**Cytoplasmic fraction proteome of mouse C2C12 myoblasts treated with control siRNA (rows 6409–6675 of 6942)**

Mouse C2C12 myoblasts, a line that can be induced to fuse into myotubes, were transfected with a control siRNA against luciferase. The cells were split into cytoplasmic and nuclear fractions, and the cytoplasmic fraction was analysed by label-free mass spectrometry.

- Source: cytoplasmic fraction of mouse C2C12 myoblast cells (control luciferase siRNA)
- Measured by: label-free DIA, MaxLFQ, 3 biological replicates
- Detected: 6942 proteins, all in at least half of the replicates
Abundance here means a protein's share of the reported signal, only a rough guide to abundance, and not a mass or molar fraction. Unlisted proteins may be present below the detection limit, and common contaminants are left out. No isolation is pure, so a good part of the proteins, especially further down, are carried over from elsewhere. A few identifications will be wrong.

Rank	Gene	Protein	Amount (ppm)	Seen in	Known location
6409	Znf768	Zinc finger protein 768	6.9	3/3	nucleus and chromosome
6410	Bbs7	BBSome complex member BBS7	6.9	3/3	cell projection and cilium membrane
6411	Polk	DNA polymerase kappa	6.9	3/3	nucleus
6412	Skil	Ski-like protein	6.9	3/3	
6413	4933434E20Rik	RIKEN cDNA 4933434E20 gene	6.9	3/3	
6414	Polr1g	DNA-directed RNA polymerase I subunit RPA34	6.9	3/3	nucleus and nucleolus
6415	Cep290	Centrosomal protein of 290 kDa	6.8	3/3	cytoplasm and cytoskeleton
6416	Zcchc9	Zinc finger CCHC domain-containing protein 9	6.8	3/3	nucleus and nucleolus
6417	Arid1a	AT-rich interactive domain-containing protein 1A	6.8	3/3	nucleus
6418	Imp4	U3 small nucleolar ribonucleoprotein protein IMP4	6.8	3/3	nucleus and nucleolus
6419	Tbx3	T-box transcription factor TBX3	6.8	3/3	nucleus
6420	Ctnnal1	Alpha-catulin	6.8	2/3	cytoplasm and cytoskeleton
6421	Phlpp2	PH domain leucine-rich repeat-containing protein phosphatase 2	6.8	3/3	cytoplasm and membrane
6422	Taf12	Transcription initiation factor TFIID subunit 12	6.8	3/3	nucleus
6423	Pcdh1	Protocadherin 1	6.8	3/3	
6424	Ccdc9b	Coiled-coil domain-containing protein 9B	6.8	3/3	
6425	Mbtps1	Membrane-bound transcription factor site-1 protease	6.8	3/3	endoplasmic reticulum and Golgi
6426	Rogdi	Protein rogdi homolog	6.8	3/3	nucleus and presynapse
6427	Znf787	Zinc finger protein 787	6.8	3/3	nucleus
6428	Wrap53	Telomerase Cajal body protein 1	6.8	3/3	nucleus and cajal body
6429	Setx	Probable helicase senataxin	6.8	3/3	nucleus and nucleoplasm
6430	Rbm34	RNA-binding protein 34	6.8	3/3	nucleus and nucleolus
6431	Ankrd49	Ankyrin repeat domain-containing protein 49	6.7	3/3	nucleus
6432	Prkx	cAMP-dependent protein kinase catalytic subunit PRKX	6.7	3/3	cytoplasm and nucleus
6433	Stxbp4	Syntaxin-binding protein 4	6.7	3/3	cytoplasm
6434	Fbxo5	F-box only protein 5	6.7	3/3	nucleus and cytoplasm
6435	Amotl2	Angiomotin-like protein 2	6.7	3/3	recycling endosome and cytoplasm
6436	Cox17	Cytochrome c oxidase copper chaperone	6.7	3/3	mitochondrion and cytoplasm
6437	St3gal5	Lactosylceramide alpha-2,3-sialyltransferase	6.7	3/3	Golgi
6438	Ccnl2	Cyclin-L2	6.7	3/3	nucleus and nucleoplasm
6439	Speg	Striated muscle-specific serine/threonine-protein kinase	6.7	3/3	nucleus
6440	Adgrg6	Adhesion G-protein coupled receptor G6	6.7	3/3	cell membrane
6441	Neurl4	Neuralized-like protein 4	6.7	3/3	cytoplasm and cytoskeleton
6442	Plpp2	Phospholipid phosphatase 2	6.7	3/3	membrane and cell membrane
6443	Tceanc2	Transcription elongation factor A N-terminal and central domain-containing protein 2	6.7	3/3	nucleus
6444	Fancl	E3 ubiquitin-protein ligase FANCL	6.7	3/3	cytoplasm and nucleus
6445	Itpkc	Inositol-trisphosphate 3-kinase C	6.6	3/3	nucleus and cytoplasm
6446	Mthfd2l	Bifunctional methylenetetrahydrofolate dehydrogenase/cyclohydrolase 2, mitochondrial	6.6	3/3	mitochondrion
6447	Vrk3	Serine/threonine-protein kinase VRK3	6.6	3/3	nucleus and cytoplasm
6448	Daam2	Disheveled-associated activator of morphogenesis 2	6.6	3/3	
6449	Erfe	Erythroferrone	6.6	3/3	secreted
6450	Znf346	Zinc finger protein 346	6.6	3/3	nucleus and nucleolus
6451	Chfr	E3 ubiquitin-protein ligase CHFR	6.6	3/3	nucleus and pml body
6452	Fhip1a	FHF complex subunit HOOK-interacting protein 1A	6.6	3/3	
6453	Rnf149	E3 ubiquitin-protein ligase RNF149	6.6	3/3	membrane
6454	Dhx33	ATP-dependent RNA helicase DHX33	6.5	3/3	nucleus and nucleolus
6455	C2cd2	C2 domain-containing protein 2	6.5	3/3	membrane
6456	Hace1	E3 ubiquitin-protein ligase HACE1	6.5	3/3	Golgi and cytoplasm
6457	Wdr53	WD repeat-containing protein 53	6.5	3/3	
6458	Kctd1	BTB/POZ domain-containing protein KCTD1	6.5	2/3	nucleus
6459	S100a16	Protein S100-A16	6.5	3/3	nucleus and nucleolus
6460	Sall2	Sal-like protein 2	6.5	3/3	nucleus
6461	Ptprf	Receptor-type tyrosine-protein phosphatase F	6.5	3/3	membrane
6462	Gon4l	GON-4-like protein	6.5	3/3	nucleus
6463	Col1a1	Collagen alpha-1(I) chain	6.5	3/3	secreted and extracellular space
6464	Nsg1	Neuronal vesicle trafficking-associated protein 1	6.5	2/3	membrane and Golgi
6465	Mcur1	Mitochondrial calcium uniporter regulator 1	6.5	3/3	mitochondrion
6466	Slc30a4	Probable proton-coupled zinc antiporter SLC30A4	6.5	3/3	endosome membrane and late endosome membrane
6467	Taf9	Transcription initiation factor TFIID subunit 9	6.5	3/3	nucleus
6468	Hsd3b7	3 beta-hydroxysteroid dehydrogenase type 7	6.5	3/3	endoplasmic reticulum
6469	Fsaf1	40S small subunit processome assembly factor 1	6.5	3/3	chromosome and nucleus
6470	Pomt1	Protein O-mannosyl-transferase 1	6.5	3/3	endoplasmic reticulum
6471	Exoc6	Exocyst complex component 6	6.4	3/3	cytoplasm and perinuclear region
6472	Znf219	Zinc finger protein 219	6.4	2/3	nucleus
6473	Cstf2t	Cleavage stimulation factor subunit 2 tau variant	6.4	2/3	nucleus
6474	Tatdn2	TatD DNase domain-containing 2	6.4	3/3	
6475	Azi2	5-azacytidine-induced protein 2	6.4	3/3	cytoplasm
6476	Cnep1r1	Nuclear envelope phosphatase-regulatory subunit 1	6.4	3/3	nucleus and cytoplasm
6477	Rsbn1	Lysine-specific demethylase 9	6.4	3/3	nucleus
6478	Iba57	Iron-sulfur cluster assembly factor IBA57, mitochondrial	6.4	3/3	mitochondrion
6479	Arhgap32	Rho GTPase-activating protein 32	6.4	3/3	postsynaptic density and cell projection
6480	Fbrs	Probable fibrosin-1	6.4	3/3	
6481	Accs	1-aminocyclopropane-1-carboxylate synthase-like protein 1	6.4	3/3	
6482	Taf8	Transcription initiation factor TFIID subunit 8	6.4	3/3	nucleus and cytoplasm
6483	Gtpbp2	GTP-binding protein 2	6.4	3/3	
6484	Dtx3l	E3 ubiquitin-protein ligase DTX3L	6.4	3/3	cytoplasm and nucleus
6485	Itgb1bp1	Integrin beta-1-binding protein 1	6.4	3/3	nucleus and cytoplasm
6486	Bloc1s6	Biogenesis of lysosome-related organelles complex 1 subunit 6	6.4	3/3	cytoplasm and membrane
6487	Rin2	Ras and Rab interactor 2	6.4	3/3	cytoplasm
6488	Pde5a	cGMP-specific 3',5'-cyclic phosphodiesterase	6.3	3/3	
6489	Utp23	rRNA-processing protein UTP23 homolog	6.3	3/3	nucleus and nucleolus
6490	Tmem87b	Transmembrane protein 87B	6.3	3/3	Golgi
6491	Fosl1	Fos-related antigen 1	6.3	3/3	nucleus
6492	Utp14b	U3 small nucleolar RNA-associated protein 14 homolog B	6.3	3/3	nucleus and nucleolus
6493	Brk1	Protein BRICK1	6.3	3/3	cytoplasm and cytoskeleton
6494	Nradd	Death domain-containing membrane protein NRADD	6.3	3/3	cell membrane and nucleus
6495	Entpd6	Ectonucleoside triphosphate diphosphohydrolase 6	6.3	3/3	Golgi and secreted
6496	Pigq	Phosphatidylinositol N-acetylglucosaminyltransferase subunit Q	6.3	3/3	membrane
6497	Sema4b	Semaphorin-4B	6.3	3/3	membrane
6498	Prl2c2	Prolactin-2C2	6.3	2/3	secreted and endoplasmic reticulum
6499	Entpd7	Ectonucleoside triphosphate diphosphohydrolase 7	6.3	3/3	cytoplasmic vesicle membrane
6500	Tepsin	AP-4 complex accessory subunit Tepsin	6.3	3/3	Golgi and cytoplasmic vesicle
6501	Fcf1	rRNA-processing protein FCF1 homolog	6.3	3/3	nucleus and nucleolus
6502	Trpm4	Transient receptor potential cation channel subfamily M member 4	6.3	3/3	cell membrane and endoplasmic reticulum
6503	Sap18	Histone deacetylase complex subunit SAP18	6.2	3/3	nucleus and cytoplasm
6504	Gtf2h3	General transcription factor IIH subunit 3	6.2	3/3	nucleus
6505	Lef1	Lymphoid enhancer-binding factor 1	6.2	2/3	nucleus
6506	Rflnb	Refilin-B	6.2	3/3	cytoplasm and cytoskeleton
6507	Son	Protein SON	6.2	3/3	nucleus
6508	Med25	Mediator of RNA polymerase II transcription subunit 25	6.2	3/3	nucleus
6509	Syf2	Pre-mRNA-splicing factor SYF2	6.2	2/3	nucleus
6510	Exog	Nuclease EXOG, mitochondrial	6.2	3/3	mitochondrion
6511	Prickle1	Prickle-like protein 1	6.2	3/3	nucleus and cytoplasm
6512	Enc1	Ectoderm-neural cortex protein 1	6.2	3/3	nucleus and cytoplasm
6513	Caskin2	Caskin-2	6.2	3/3	cytoplasm
6514	Ccdc80	Coiled-coil domain-containing protein 80	6.2	3/3	secreted and extracellular space
6515	Map3k11	Mitogen-activated protein kinase kinase kinase 11	6.2	3/3	cytoplasm and cytoskeleton
6516	Senp2	Sentrin-specific protease 2	6.2	3/3	nucleus and nuclear pore complex
6517	Gpc6	Glypican-6	6.2	3/3	cell membrane and secreted
6518	Dgkz	Diacylglycerol kinase zeta	6.2	3/3	nucleus and cytoplasm
6519	Iqsec2	IQ motif and SEC7 domain-containing protein 2	6.1	3/3	cytoplasm
6520	Tmem260	Protein O-mannosyl-transferase TMEM260	6.1	3/3	endoplasmic reticulum
6521	Gpr180	Integral membrane protein GPR180	6.1	2/3	membrane
6522	Tmem120b	Transmembrane protein 120B	6.1	3/3	nucleus
6523	Supt7l	STAGA complex 65 subunit gamma	6.1	3/3	nucleus
6524	Flrt2	Leucine-rich repeat transmembrane protein FLRT2	6.1	3/3	cell membrane and endoplasmic reticulum
6525	Virma	Protein virilizer homolog	6.1	3/3	nucleus and nucleoplasm
6526	Blzf1	Golgin-45	6.1	3/3	Golgi
6527	Cry1	Cryptochrome-1	6.1	3/3	cytoplasm and nucleus
6528	Ift57	Intraflagellar transport protein 57 homolog	6.1	3/3	cell projection and cilium
6529	Jph1	Junctophilin-1	6.1	2/3	cell membrane and endoplasmic reticulum
6530	Hjurp	Holliday junction recognition protein	6.1	3/3	nucleus and nucleolus
6531	Lacc1	Purine nucleoside phosphorylase LACC1	6.1	2/3	cytoplasm and nucleus
6532	Pex10	Peroxisome biogenesis factor 10	6.1	3/3	peroxisome
6533	Sirt7	NAD-dependent protein deacetylase sirtuin-7	6.1	3/3	nucleus and nucleolus
6534	Lmbrd2	G-protein coupled receptor-associated protein LMBRD2	6.1	3/3	cell membrane
6535	Eapp	E2F-associated phosphoprotein	6.1	3/3	cytoplasm and nucleus
6536	Znf609	Zinc finger protein 609	6.1	3/3	nucleus
6537	Zmym4	Zinc finger MYM-type protein 4	6.1	3/3	
6538	Shroom4	Protein Shroom4	6.1	3/3	cytoplasm and cytoskeleton
6539	Polr2m	DNA-directed RNA polymerase II subunit GRINL1A	6.1	3/3	nucleus
6540	Nol6	Nucleolar protein 6	6.1	2/3	nucleus and nucleolus
6541	Traf3ip1	TRAF3-interacting protein 1	6.1	3/3	cytoplasm and cytoskeleton
6542	Evc2	Limbin	6	3/3	cell membrane and cytoplasm
6543	Tmem175	Endosomal/lysosomal proton channel TMEM175	6	3/3	endosome membrane and lysosome
6544	Ifi30	Gamma-interferon-inducible lysosomal thiol reductase	6	2/3	secreted and lysosome
6545	Zkscan1	Zinc finger protein with KRAB and SCAN domains 1	6	3/3	nucleus
6546	Mcrs1	Microspherule protein 1	6	3/3	nucleus and nucleolus
6547	C1qtnf3	Complement C1q tumor necrosis factor-related protein 3	6	2/3	secreted
6548	Mpg	DNA-3-methyladenine glycosylase	6	3/3	cytoplasm and mitochondrion
6549	Ndor1	NADPH-dependent diflavin oxidoreductase 1	6	3/3	cytoplasm and perinuclear region
6550	Clcn2	Chloride channel protein 2	6	3/3	cell membrane and myelin membrane
6551	Smarcd2	SWI/SNF-related matrix-associated actin-dependent regulator of chromatin subfamily D member 2	6	3/3	nucleus
6552	Fuom	Fucose mutarotase	6	3/3	
6553	Taf6	Transcription initiation factor TFIID subunit 6	6	3/3	nucleus
6554	Gprc5b	G-protein coupled receptor family C group 5 member B	5.9	3/3	cell membrane and cytoplasmic vesicle membrane
6555	Ccdc141	Coiled-coil domain-containing protein 141	5.9	3/3	cytoplasm and cytoskeleton
6556	Thoc5	THO complex subunit 5 homolog	5.9	2/3	nucleus and cytoplasm
6557	Mon1a	Vacuolar fusion protein MON1 homolog A	5.9	3/3	
6558	Gtf2h1	General transcription factor IIH subunit 1	5.9	3/3	nucleus
6559	Slc25a19	Mitochondrial thiamine pyrophosphate carrier	5.9	3/3	mitochondrion
6560	Eaf1	ELL-associated factor 1	5.9	3/3	nucleus and cajal body
6561	Ttc38	Tetratricopeptide repeat protein 38	5.9	3/3	
6562	Dennd5a	DENN domain-containing protein 5A	5.9	3/3	Golgi
6563	Nlrx1	NLR family member X1	5.9	3/3	mitochondrion
6564	Fbxw17	F-box and WD-40 domain protein 17	5.9	3/3	
6565	Camk1d	Calcium/calmodulin-dependent protein kinase type 1D	5.9	3/3	cytoplasm and nucleus
6566	Ifi202	Interferon-activable protein 202	5.9	2/3	cytoplasm and nucleus
6567	Tbc1d20	TBC1 domain family member 20	5.9	3/3	membrane
6568	Yipf6	Protein YIPF6	5.9	3/3	Golgi
6569	B9d1	B9 domain-containing protein 1	5.9	2/3	cytoplasm and cytoskeleton
6570	Ccdc174	Coiled-coil domain-containing protein 174	5.8	3/3	nucleus
6571	Larp6	La-related protein 6	5.8	3/3	cytoplasm and nucleus
6572	Atrip	ATR-interacting protein	5.8	3/3	nucleus
6573	Creb3l1	Cyclic AMP-responsive element-binding protein 3-like protein 1	5.8	3/3	endoplasmic reticulum and nucleus
6574	Dmpk	Myotonin-protein kinase	5.8	3/3	sarcoplasmic reticulum membrane and cell membrane
6575	Secisbp2	Selenocysteine insertion sequence-binding protein 2	5.8	3/3	cytoplasm and nucleus
6576	Egr3	Early growth response protein 3	5.8	3/3	nucleus
6577	Sp3	Transcription factor Sp3	5.8	3/3	nucleus and pml body
6578	Nkrf	NF-kappa-B-repressing factor	5.8	2/3	nucleus and nucleolus
6579	Rbm47	RNA-binding protein 47	5.8	3/3	nucleus and cytoplasm
6580	Scnm1	Sodium channel modifier 1	5.8	3/3	nucleus and nucleoplasm
6581	Wdr33	pre-mRNA 3' end processing protein WDR33	5.8	2/3	nucleus
6582	Plekha8	Pleckstrin homology domain-containing family A member 8	5.8	3/3	Golgi and membrane
6583	Ern1	Serine/threonine-protein kinase/endoribonuclease IRE1	5.8	3/3	endoplasmic reticulum
6584	Pbx2	Pre-B-cell leukemia transcription factor 2	5.8	3/3	nucleus
6585	Cfap47	Cilia and flagella-associated protein 47	5.8	2/3	cytoplasm and cytoskeleton
6586	Pax7	Paired box protein Pax-7	5.7	3/3	nucleus
6587	Coil	Coilin	5.7	3/3	nucleus and cajal body
6588	Rexo4	RNA exonuclease 4	5.7	3/3	nucleus and nucleolus
6589	Bod1l	Biorientation of chromosomes in cell division protein 1-like 1	5.7	2/3	chromosome
6590	Spire1	Protein spire homolog 1	5.7	3/3	cytoplasm and cytoskeleton
6591	Ubl3	Ubiquitin-like protein 3	5.7	3/3	cell membrane
6592	Rbmx2	RNA-binding motif protein, X-linked 2	5.7	2/3	nucleus
6593	Lims2	LIM and senescent cell antigen-like-containing domain protein 2	5.7	2/3	cell junction and focal adhesion
6594	Sap30	Histone deacetylase complex subunit SAP30	5.7	2/3	nucleus
6595	Ints4	Integrator complex subunit 4	5.7	3/3	nucleus and cytoplasm
6596	Mark4	MAP/microtubule affinity-regulating kinase 4	5.7	3/3	cytoplasm and cytoskeleton
6597	Dgkh	Diacylglycerol kinase eta	5.7	3/3	cytoplasm and cell membrane
6598	Sanbr	SANT and BTB domain regulator of class switch recombination	5.7	3/3	
6599	Trim35	E3 ubiquitin-protein ligase TRIM35	5.7	3/3	cytoplasm and nucleus
6600	Mcph1	Microcephalin	5.7	2/3	cytoplasm and cytoskeleton
6601	Taf5l	TAF5-like RNA polymerase II p300/CBP-associated factor-associated factor 65 kDa subunit 5L	5.6	3/3	nucleus
6602	Mgst3	Glutathione S-transferase 3, mitochondrial	5.6	2/3	mitochondrion
6603	Znf771	Zinc finger protein 771	5.6	2/3	nucleus
6604	Phf8	Histone lysine demethylase PHF8	5.6	3/3	nucleus and nucleolus
6605	Mecp2	Methyl-CpG-binding protein 2	5.6	3/3	nucleus
6606	Enkd1	Enkurin domain-containing protein 1	5.6	2/3	cytoplasm and cytoskeleton
6607	Gpatch1	G patch domain-containing protein 1	5.6	3/3	
6608	Fbxl6	F-box/LRR-repeat protein 6	5.6	3/3	
6609	Brd9	Bromodomain-containing protein 9	5.6	3/3	nucleus
6610	Tmppe	Transmembrane protein with metallophosphoesterase domain	5.6	3/3	
6611	Tmc6	Transmembrane channel-like protein 6	5.6	3/3	endoplasmic reticulum
6612	Gramd1b	Protein Aster-B	5.6	3/3	endoplasmic reticulum and cell membrane
6613	Smad1	Mothers against decapentaplegic homolog 1	5.6	3/3	cytoplasm and nucleus
6614	Esrra	Steroid hormone receptor ERR1	5.6	3/3	nucleus and cytoplasm
6615	Nudt22	Uridine diphosphate glucose pyrophosphatase NUDT22	5.6	2/3	
6616	Fiz1	Flt3-interacting zinc finger protein 1	5.6	2/3	cytoplasm and nucleus
6617	Spout1	28S rRNA (uridine-N(3))-methyltransferase	5.5	2/3	cytoplasm and cytoskeleton
6618	Pom121	Nuclear envelope pore membrane protein POM 121	5.5	3/3	nucleus and nuclear pore complex
6619	Siah1a	E3 ubiquitin-protein ligase SIAH1A	5.5	2/3	cytoplasm and nucleus
6620	Lzts2	Leucine zipper putative tumor suppressor 2	5.5	3/3	cytoplasm and cytoskeleton
6621	Gbp2	Guanylate-binding protein 2	5.5	3/3	cytoplasmic vesicle membrane and Golgi
6622	Trps1	Zinc finger transcription factor Trps1	5.5	3/3	nucleus
6623	Rara	Retinoic acid receptor alpha	5.5	3/3	nucleus and cytoplasm
6624	Ankrd33b	Ankyrin repeat domain-containing protein 33B	5.5	3/3	
6625	Ebna1bp2	Probable rRNA-processing protein EBP2	5.5	3/3	nucleus and nucleolus
6626	Cby1	Protein chibby homolog 1	5.5	3/3	nucleus and cytoplasm
6627	Rad51d	DNA repair protein RAD51 homolog 4	5.5	3/3	nucleus and chromosome
6628	Yju2b	Probable splicing factor YJU2B	5.5	3/3	nucleus
6629	Tbc1d31	TBC1 domain family member 31	5.4	3/3	cytoplasm and cytoskeleton
6630	Narf	Nuclear prelamin A recognition factor	5.4	3/3	nucleus
6631	Noc2l	Nucleolar complex protein 2 homolog	5.4	3/3	nucleus and nucleoplasm
6632	Atxn1	Ataxin-1	5.4	3/3	cytoplasm and nucleus
6633	Dhx8	ATP-dependent RNA helicase DHX8	5.4	3/3	nucleus
6634	Apobr	Apolipoprotein B receptor	5.4	3/3	cell membrane
6635	Rspry1	RING finger and SPRY domain-containing protein 1	5.4	3/3	secreted
6636	Ssh1	Protein phosphatase Slingshot homolog 1	5.3	3/3	cytoplasm and cytoskeleton
6637	Acss2	Acetyl-coenzyme A synthetase, cytoplasmic	5.3	3/3	cytoplasm and cytosol
6638	Gab2	GRB2-associated-binding protein 2	5.3	3/3	cytoplasm and cell membrane
6639	Shprh	E3 ubiquitin-protein ligase SHPRH	5.3	3/3	
6640	Kri1	Protein KRI1 homolog	5.3	2/3	
6641	Noct	Nocturnin	5.3	3/3	cytoplasm and nucleus
6642	Actr6	Actin-related protein 6	5.3	2/3	cytoplasm and cytoskeleton
6643	Lage3	EKC/KEOPS complex subunit Lage3	5.3	3/3	cytoplasm and nucleus
6644	Rbm15b	Putative RNA-binding protein 15B	5.2	3/3	nucleus and nucleoplasm
6645	Med7	Mediator of RNA polymerase II transcription subunit 7	5.2	3/3	nucleus
6646	Med13	Mediator of RNA polymerase II transcription subunit 13	5.2	3/3	nucleus
6647	Alg12	Dol-P-Man:Man(7)GlcNAc(2)-PP-Dol alpha-1,6-mannosyltransferase	5.2	3/3	endoplasmic reticulum
6648	Ppp1r9b	Neurabin-2	5.2	2/3	cytoplasm and cytoskeleton
6649	Otub2	Ubiquitin thioesterase OTUB2	5.2	3/3	
6650	Csgalnact2	Chondroitin sulfate N-acetylgalactosaminyltransferase 2	5.2	3/3	Golgi
6651	Fanca	Fanconi anemia group A protein homolog	5.2	3/3	nucleus and cytoplasm
6652	Atp11b	Phospholipid-transporting ATPase IF	5.2	3/3	recycling endosome membrane and early endosome
6653	Med30	Mediator of RNA polymerase II transcription subunit 30	5.1	2/3	nucleus
6654	Rfxap	Regulatory factor X-associated protein	5.1	3/3	nucleus
6655	Slc4a8	Electroneutral sodium bicarbonate exchanger 1	5.1	3/3	cell membrane and apical cell membrane
6656	Ndufaf4	NADH dehydrogenase [ubiquinone] 1 alpha subcomplex assembly factor 4	5.1	3/3	mitochondrion and membrane
6657	Ccndbp1	Cyclin-D1-binding protein 1	5.1	3/3	cytoplasm and nucleus
6658	Utp4	U3 small nucleolar RNA-associated protein 4 homolog	5.1	3/3	nucleus and nucleolus
6659	Ppp2r3c	Serine/threonine-protein phosphatase 2A regulatory subunit B'' subunit gamma	5.1	2/3	nucleus and cytoplasm
6660	Met	Hepatocyte growth factor receptor	5.1	3/3	membrane
6661	Kdm4c	Lysine-specific demethylase 4C	5.1	2/3	nucleus
6662	Tmem201	Transmembrane protein 201	5	3/3	nucleus
6663	Aspm	Abnormal spindle-like microcephaly-associated protein homolog	5	3/3	cytoplasm and cytoskeleton
6664	Sema3e	Semaphorin-3E	5	3/3	secreted
6665	Plekhg3	Pleckstrin homology domain-containing family G member 3	5	3/3	cytoplasm and cytoskeleton
6666	Nsa2	Ribosome biogenesis protein NSA2 homolog	5	3/3	nucleus and nucleolus
6667	Cox7a2l	Cytochrome c oxidase subunit 7A2-like, mitochondrial	5	3/3	mitochondrion
6668	Snai2	Zinc finger protein SNAI2	5	2/3	nucleus and cytoplasm
6669	Pbrm1	Protein polybromo-1	5	3/3	nucleus
6670	Mvb12b	Multivesicular body subunit 12B	5	3/3	endosome and late endosome membrane
6671	Ncoa6	Nuclear receptor coactivator 6	5	3/3	nucleus
6672	Zc3hav1l	Zinc finger CCCH-type antiviral protein 1-like	5	2/3	
6673	Rps6ka1	Ribosomal protein S6 kinase alpha-1	5	3/3	nucleus and cytoplasm
6674	Chst12	Carbohydrate sulfotransferase 12	4.9	3/3	Golgi
6675	Thbs3	Thrombospondin-3	4.9	3/3	